## Splicing factor 3b subunit 1, isoform A (Sf3b1) in Drosophila melanogaster

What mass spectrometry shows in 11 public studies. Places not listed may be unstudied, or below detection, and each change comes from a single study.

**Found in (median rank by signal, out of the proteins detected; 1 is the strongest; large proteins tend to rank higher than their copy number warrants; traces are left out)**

• testis	rank 1700 of 5700 (1 study)
• embryo	rank 1000 of 1600 (1 study)
• head	rank 2300 of 5100 (2 studies, 2000 to 2500)
• larva	rank 3000 of 5100 (2 studies, 2500 to 3500)
• prepupa	rank 3600 of 6900 (1 study)

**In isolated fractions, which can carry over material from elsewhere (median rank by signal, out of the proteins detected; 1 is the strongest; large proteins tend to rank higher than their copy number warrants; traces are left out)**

• Kc167 cells, nucleus	rank 490 of 3600 (1 study)

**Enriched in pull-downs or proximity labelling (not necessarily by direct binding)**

• NeutrAvidin pull-downs of biotinylated proteins from fat body of Drosophila melanogaster larvae 6 h after wing imaginal disc ablation | cytosolic V5-TurboID vs lacZ without TurboID | 64x (n=3)
• NeutrAvidin pull-downs of biotinylated proteins from fat body of Drosophila melanogaster larvae 0 h after wing imaginal disc ablation | cytosolic V5-TurboID vs lacZ without TurboID | 59x (n=3)
• immunoprecipitates from synaptosome preparations of adult Drosophila melanogaster heads | anti-BRP immunoprecipitation vs IgG control | 17x (n=4)
• oligo-dT polyA+ RNA pull-downs from Drosophila S2 cells | UV crosslinked vs non-crosslinked | 70x (n=3)
• oligo-dT polyA+ RNA pull-downs from Drosophila S2 cells | formaldehyde crosslinked vs non-crosslinked | 24x (n=3)
• anti-HA pull-downs from wing imaginal discs of third-instar Drosophila melanogaster larvae | SmD3::HA pull-down vs no-tag control | 2.2x (n=4)